**ARFGAP3 (ADP-ribosylation factor GTPase-activating protein 3) in Homo sapiens [Q9NP61] (entries 1 to 239 of 718)**

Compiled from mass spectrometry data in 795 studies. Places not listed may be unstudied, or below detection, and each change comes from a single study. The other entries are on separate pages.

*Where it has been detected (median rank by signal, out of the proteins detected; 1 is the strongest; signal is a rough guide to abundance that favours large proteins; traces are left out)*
• bone marrow plasma cells	#430 of 4900 (2 studies, 350 to 510)
• osteoblasts	#630 of 7100 (1 study)
• MRC-5 cells (Homo sapiens with Simian adenovirus Y25 with Severe acute respiratory syndrome coronavirus 2)	#640 of 5900 (1 study)
• luminal progenitor cells	#650 of 5800 (1 study)
• ovarian clear cell carcinoma cells	#660 of 6100 (1 study)
• LNCaP AI cells	#740 of 6700 (1 study)
• RC-K8 cells	#840 of 7800 (1 study)
• SNU-C5 cells (Homo sapiens with Escherichia coli)	#930 of 9100 (1 study)
• SNU-C5 cells	#890 of 8000 (1 study)
• HK-2 cells (Homo sapiens with Severe acute respiratory syndrome coronavirus 2)	#670 of 4300 (1 study)
• tumor	#830 of 6200 (1 study)
• K029A cells	#850 of 6600 (1 study)
• TIG-3 cells	#870 of 6700 (1 study)
• cartilage chondrocytes	#600 of 3100 (1 study)
• myotubes	#670 of 3500 (2 studies, 72 to 1300)
• kidney tubular epithelial cells	#1100 of 9200 (1 study)
• GSC456 glioblastoma stem cells	#1000 of 7000 (1 study)
• fibroblasts (Homo sapiens with Murine respirovirus)	#1000 of 7300 (1 study)
• exocrine pancreas	#950 of 5800 (2 studies, 940 to 970)
• mesenchymal stem cells	#990 of 6300 (3 studies, 590 to 1900)
• NCI-H1568 cells	#1100 of 7200 (1 study)
• AC16 cells (Homo sapiens with Severe acute respiratory syndrome coronavirus 2)	#860 of 4400 (1 study)
• T-ALL cells	#1100 of 7500 (1 study)
• SW1990 cells	#1100 of 7000 (1 study)
• metastatic pancreatic ductal adenocarcinoma tumor	#1100 of 7000 (1 study)
• CHME3 cells	#840 of 3800 (1 study)
• HFFF-TERT fibroblasts (Homo sapiens with Vaccinia virus)	#1200 of 6900 (2 studies, 1100 to 1200)
• HFFF-TERT fibroblasts	#1200 of 6900 (2 studies)
• myoblasts (Homo sapiens with Zika virus)	#830 of 3300 (1 study)
• NCI-H929 cells	#1300 of 8500 (1 study)
• VL-17A cells	#1100 of 6100 (1 study)
• testis	#1100 of 5700 (1 study)
• pericytes (Homo sapiens with Severe acute respiratory syndrome coronavirus 2)	#1200 of 6500 (1 study)
• MRC-5 cells	#1000 of 4700 (2 studies, 680 to 1400)
• iPSC-derived retinal pigment epithelium	#1300 of 7600 (1 study)
• prostate cancer organoids	#1300 of 7100 (1 study)
• pleura	#1200 of 5500 (1 study)
• HFFF2 cells	#1300 of 6700 (1 study)
• pancreas	#940 of 3600 (6 studies, 530 to 2200)
• iPSC-derived astrocytes (Homo sapiens with JC polyomavirus)	#1400 of 7600 (1 study)
• MDA-MB-231-LM2 cells	#1200 of 5600 (1 study)
• pericytes (Homo sapiens with Human immunodeficiency virus 1 with Severe acute respiratory syndrome coronavirus 2)	#1300 of 6500 (1 study)
• HLE-B3 cells	#1100 of 4600 (1 study)
• liver spheroids	#1300 of 5900 (1 study)
• meibomian gland carcinoma cells	#1000 of 3800 (1 study)
• OVCAR-8 cells	#1300 of 6300 (2 studies, 940 to 1700)
• SK-MEL-28 cells	#1700 of 11000 (1 study)
• cancer-associated fibroblasts	#1400 of 6700 (2 studies, 960 to 1800)
• induced hepatocytes	#1300 of 5900 (1 study)
• foreskin fibroblasts	#1200 of 4900 (2 studies, 710 to 1700)
• MDA-MB-468 cells	#1400 of 6700 (3 studies, 1000 to 2100)
• hTERT RPE-1 cells	#1500 of 7800 (2 studies, 1500 to 1600)
• liver microtissues	#640 of 1300 (1 study)
• Huh7 cells (Homo sapiens with Severe acute respiratory syndrome coronavirus 2)	#1300 of 5900 (2 studies, 1100 to 1600)
• trophectoderm stem cells	#980 of 3000 (1 study)
• Hs 578T cells	#1300 of 5600 (2 studies, 820 to 1900)
• HFFF2 cells (Homo sapiens with Human betaherpesvirus 5)	#1500 of 6800 (1 study)
• jejunal enterocytes	#1400 of 6200 (1 study)
• aortic smooth muscle cells	#1300 of 5300 (1 study)
• BT-549 cells	#1400 of 5900 (4 studies, 1200 to 1800)
• OMM2.5 cells	#1100 of 3400 (1 study)
• Caco-2 cells (Homo sapiens with Severe acute respiratory syndrome coronavirus 2)	#1300 of 5200 (3 studies, 1300 to 1400)
• pancreatic islets	#1300 of 4700 (3 studies, 1000 to 1400)
• BT-474 cells	#1400 of 5800 (4 studies, 820 to 4200)
• RCC4 cells	#1500 of 6300 (1 study)
• ovarian carcinoma	#1200 of 4400 (1 study)
• monocytes	#1100 of 3400 (2 studies, 830 to 1400)
• mesangial cells	#1600 of 6800 (1 study)
• MD55A3 cells	#1700 of 7700 (1 study)
• pericytes	#1500 of 6500 (1 study)
• iPSC-derived neuronal cells	#1700 of 7600 (1 study)
• COR-L24 cells	#1800 of 8500 (1 study)
• lentoid bodies	#1800 of 8700 (1 study)
• BJ-5ta cells	#1500 of 6400 (1 study)
• WI-38 cells	#970 of 2500 (1 study)
• embryoid bodies	#1600 of 7200 (1 study)
• pancreatic neuroendocrine neoplasm	#1600 of 7000 (1 study)
• HPAC cells	#1500 of 6100 (1 study)
• coronary artery smooth muscle cells	#1200 of 3800 (1 study)
• HFFF-TERT fibroblasts (Homo sapiens with Human betaherpesvirus 5)	#1700 of 7000 (2 studies, 1300 to 2000)
• intestinal organoid monolayers (Homo sapiens with microbial community)	#1600 of 6300 (1 study)
• giant cell tumor of bone cells	#1700 of 7000 (1 study)
• myoblasts	#1000 of 2700 (2 studies, 870 to 1200)
• NALM-6 cells	#1800 of 8100 (1 study)
• A549-hACE2 cells	#1700 of 6700 (1 study)
• articular chondrocytes	#1700 of 7200 (1 study)
• dental pulp stem cells	#1400 of 4400 (1 study)
• nasal mucosa	#1300 of 4000 (1 study)
• Caco-2 cells	#1500 of 5200 (5 studies, 1300 to 3000)
• pancreatic tumor	#1900 of 8200 (2 studies, 1100 to 2600)
• retinal pigment epithelium	#1800 of 7100 (1 study)
• glioblastoma cells	#2000 of 8700 (2 studies, 1400 to 2500)
• skin fibroblasts	#1400 of 4300 (8 studies, middle half 1100 to 1700)
• lung	#1800 of 7300 (4 studies, 1700 to 3600)
• A549-hACE2 cells (Homo sapiens with Severe acute respiratory syndrome coronavirus 2)	#1700 of 6700 (1 study)
• synovial membrane	#1800 of 7000 (1 study)
• U937 cells	#1700 of 6400 (3 studies, 1300 to 2500)
• fibroblasts	#1800 of 6800 (5 studies, 1100 to 3200)
• SKOV3-IP1 cells	#1700 of 6300 (1 study)
• bronchial epithelial cells (Homo sapiens with Severe acute respiratory syndrome coronavirus 2)	#1600 of 5400 (1 study)
• iPSC-derived neural cells	#2000 of 8300 (1 study)
• dermal lymphatic endothelial cells	#1500 of 4600 (1 study)
• oral squamous cell carcinoma	#1500 of 4600 (1 study)
• germinal vesicle oocytes	#1700 of 6000 (1 study)
• breast	#1700 of 5900 (1 study)
• MCF7 and T47D cells	#1900 of 7400 (1 study)
• SiHa cells (Homo sapiens with Human papillomavirus type 16)	#1400 of 3900 (1 study)
• NCH82 cells	#1100 of 2600 (1 study)
• lymphoma cell lines	#2200 of 9100 (1 study)
• RKO cells	#1800 of 6500 (6 studies, 1000 to 3200)
• KBM-7 cells	#2000 of 7500 (1 study)
• adrenal gland	#1800 of 6300 (3 studies, 1500 to 4500)
• T2 cells	#1600 of 4700 (1 study)
• KM12L4a cells	#1700 of 5600 (1 study)
• jejunal mucosa	#1900 of 6400 (1 study)
• fibroblasts (Homo sapiens with human cytomegalovirus)	#1900 of 6600 (1 study)
• SGBS preadipocytes	#1200 of 2600 (1 study)
• osteosarcoma cells	#2000 of 7100 (1 study)
• bronchial epithelial cells (Homo sapiens with Severe acute respiratory syndrome-related coronavirus)	#1700 of 5400 (1 study)
• MEL202 R625G-DEG cells	#2100 of 7900 (1 study)
• liver endothelial cells	#2200 of 8400 (1 study)
• A549 cells (Homo sapiens with Severe acute respiratory syndrome coronavirus 2)	#1800 of 6000 (2 studies, 1800 to 1900)
• SK-MEL-239 cells	#1600 of 4700 (1 study)
• KARPAS-45 cells	#1400 of 3400 (1 study)
• AsPC-1 cells	#2000 of 6700 (1 study)
• bone marrow mesenchymal stem cells	#1800 of 5500 (2 studies, 880 to 2700)
• HFE145 cells	#1200 of 2400 (1 study)
• SK-BR-3 cells	#1800 of 5700 (2 studies, 1100 to 2600)
• valve interstitial cells	#2100 of 7600 (1 study)
• cancer cell lines	#2100 of 6900 (2 studies, 1600 to 2500)
• soleus muscle	#1900 of 5800 (1 study)
• Huh7 cells	#2200 of 7500 (8 studies, middle half 1900 to 3300)
• pancreatic cancer cell lines	#1500 of 3500 (1 study)
• bone marrow mesenchymal stromal cells	#1900 of 5800 (1 study)
• T47D cells	#1800 of 5200 (4 studies, 1400 to 2400)
• A-498 cells	#1800 of 5300 (2 studies, 1600 to 2100)
• granulosa cells	#1700 of 4600 (3 studies, 1700 to 2800)
• U1 cells (Homo sapiens with Human immunodeficiency virus 1)	#2000 of 6400 (1 study)
• cardiac fibroblasts	#1400 of 3200 (2 studies, 1000 to 1900)
• placenta barrier model	#2100 of 7000 (1 study)
• tear fluid	#1300 of 2500 (2 studies, 1100 to 1400)
• heart	#1700 of 4200 (1 study)
• EBC-1 cells	#2200 of 7100 (1 study)
• midbrain organoids	#2000 of 6300 (1 study)
• 1321N1 cells	#2700 of 11000 (1 study)
• A549 cells (Homo sapiens with Simian adenovirus Y25 with Severe acute respiratory syndrome coronavirus 2)	#2100 of 6400 (1 study)
• olfactory neuroepithelial cells	#1400 of 2900 (1 study)
• HCA2 fibroblasts	#1100 of 2000 (1 study)
• LNCaP cells	#1800 of 5000 (8 studies, middle half 1600 to 2300)
• iPSC-derived midbrain progenitor cells	#2100 of 6700 (1 study)
• skeletal muscle myotubes	#1500 of 3400 (2 studies, 990 to 2000)
• RPMI-8226 cells	#2100 of 6200 (2 studies, 1600 to 2500)
• monocyte-derived macrophages	#2000 of 5700 (6 studies, 1400 to 3800)
• cerebral organoids	#2200 of 7200 (4 studies, 2000 to 2800)
• endothelial colony forming cells	#2400 of 8300 (1 study)
• PEER cells	#1500 of 3400 (1 study)
• SUM159PT cells	#2000 of 5600 (5 studies, 530 to 3700)
• 22Rv1 cells	#1900 of 5200 (7 studies, 1000 to 2600)
• dermal microvascular endothelial cells	#2200 of 6700 (2 studies, 1200 to 3100)
• renal proximal tubular epithelial cells	#2300 of 7500 (1 study)
• blood outgrowth endothelial cells	#2400 of 8300 (1 study)
• THP-1 macrophages (Homo sapiens with Vaccinia virus)	#2300 of 7200 (1 study)
• cytotrophoblast progenitor cells	#1400 of 2900 (1 study)
• 293T cells	#2300 of 7600 (1 study)
• 293T cells (Homo sapiens with Severe acute respiratory syndrome coronavirus 2)	#2400 of 7600 (1 study)
• bronchial epithelial cells	#1800 of 4600 (2 studies, 1800 to 1900)
• glioma stem cells	#2500 of 8500 (2 studies)
• 1BR3-hTERT cells	#2300 of 7400 (1 study)
• umbilical vein endothelial cells	#2100 of 5900 (3 studies, 1200 to 2400)
• oocytes	#1200 of 1900 (1 study)
• ileum	#1600 of 3500 (1 study)
• dermal fibroblasts	#2100 of 5700 (9 studies, middle half 1400 to 2200)
• Ewing sarcoma cells	#2300 of 7300 (1 study)
• prostate	#1400 of 2500 (3 studies, 740 to 1600)
• endothelial cells	#1800 of 4300 (1 study)
• pancreatic β-like cell spheroids	#1400 of 2400 (1 study)
• THP-1 macrophages	#2100 of 5500 (5 studies, 1600 to 2700)
• LOUCY cells	#1700 of 3600 (1 study)
• tumor pericytes	#2100 of 5600 (1 study)
• renal proximal tubular epithelial cells (Homo sapiens with BK polyomavirus)	#2400 of 7500 (1 study)
• 3D bone model	#1600 of 3300 (1 study)
• pancreatic duct-like organoids	#2000 of 5000 (2 studies, 1900 to 2100)
• SEM cells	#2500 of 8100 (1 study)
• exocrine pancreas parenchyma	#1400 of 2500 (1 study)
• A549 cells	#2400 of 7300 (18 studies, middle half 2200 to 3200)
• MIA PaCa-2 cells	#2300 of 6800 (5 studies, 1600 to 3400)
• Huh7 cells (Homo sapiens with SARS coronavirus)	#2300 of 6500 (1 study)
• bone marrow mesenchymal progenitor cells	#1700 of 3500 (1 study)
• Huh7 cells (Homo sapiens with MERS coronavirus)	#2300 of 6900 (1 study)
• metastatic tumor	#1300 of 2100 (1 study)
• cardiac endothelial cells	#2600 of 8400 (1 study)
• KMS-34 cells	#1900 of 4700 (1 study)
• Calu-3 cells (Homo sapiens with Severe acute respiratory syndrome coronavirus 2)	#2500 of 7400 (3 studies, 1800 to 3000)
• HFF-1 cells (Homo sapiens with Monkeypox virus)	#1600 of 3000 (1 study)
• lung endothelial cells	#2600 of 8500 (1 study)
• keratinocytes	#1800 of 4100 (4 studies, 1500 to 2300)
• brain endothelial cells	#2600 of 8500 (1 study)
• lung tumor	#2200 of 5700 (4 studies, 1900 to 2600)
• MDA-MB-231 cells	#2200 of 5700 (23 studies, middle half 1500 to 2700)
• mammary epithelial and breast cancer cell lines	#1900 of 4300 (1 study)
• prostate cancer cells	#2800 of 9600 (1 study)
• iPSC-derived microglia	#2300 of 6500 (1 study)
• choroid plexus organoids	#2300 of 6300 (1 study)
• cervical squamous cell carcinoma cells	#2300 of 6300 (1 study)
• ARPE-19 cells	#2400 of 6600 (2 studies, 1800 to 2900)
• HPB-ALL cells	#1700 of 3200 (1 study)
• SNU-387 cells	#2300 of 6300 (2 studies, 1700 to 2900)
• MOLT-16 cells	#1700 of 3400 (1 study)
• aortic endothelial cells	#2300 of 6100 (2 studies, 2100 to 2500)
• Jurkat cells	#2400 of 6500 (15 studies, middle half 2000 to 2900)
• SK-OV-3 cells	#2000 of 4400 (4 studies, 1200 to 3200)
• NUGC-4 cells	#1400 of 2300 (1 study)
• VCaP cells	#2300 of 6300 (2 studies, 2100 to 2600)
• H441 cells	#2600 of 7600 (3 studies, 1900 to 2900)
• ovarian tumor	#2500 of 7300 (3 studies, 1700 to 5000)
• RPTEC/TERT1 cells	#1700 of 3300 (2 studies, 1700 to 1800)
• tonsil	#2100 of 5000 (1 study)
• SeAx cells	#1800 of 3500 (1 study)
• MO3.13 cells	#1700 of 3200 (1 study)
• intestine	#1500 of 2400 (2 studies, 1200 to 1700)
• lung adenocarcinoma cells	#2500 of 7100 (2 studies, 2000 to 3100)
• synovial fibroblasts	#2300 of 6000 (1 study)
• HUVEC-CS cells	#2300 of 5900 (1 study)
• Calu-3 cells	#2600 of 7400 (2 studies, 2100 to 3100)
• SK-N-SH cells (Homo sapiens with Severe acute respiratory syndrome coronavirus 2)	#2000 of 4600 (1 study)
• embryonic stem cells	#2900 of 9000 (3 studies, 2300 to 3600)
• hTERT-BJ-5ta fibroblasts	#1500 of 2300 (1 study)
• GP2d cells	#2400 of 6200 (1 study)
• MOLT-4 cells	#2300 of 5600 (2 studies, 2200 to 2300)
• QH cells	#1800 of 3500 (1 study)
• OE33 cells	#1800 of 3700 (1 study)
• colorectal adenoma	#2200 of 5200 (2 studies, 1900 to 2500)
• HFFF-TERT fibroblasts (Homo sapiens with human cytomegalovirus)	#2300 of 5800 (1 study)
• double-positive cells	#2300 of 5800 (1 study)
• Caki-2 cells	#1700 of 3300 (1 study)
• kidney	#1900 of 3800 (2 studies)
• nasal epithelium ALI culture	#2000 of 4300 (1 study)
• CCRF-CEM cells	#1800 of 3600 (1 study)
• esophagus	#2300 of 5800 (3 studies, 1400 to 3700)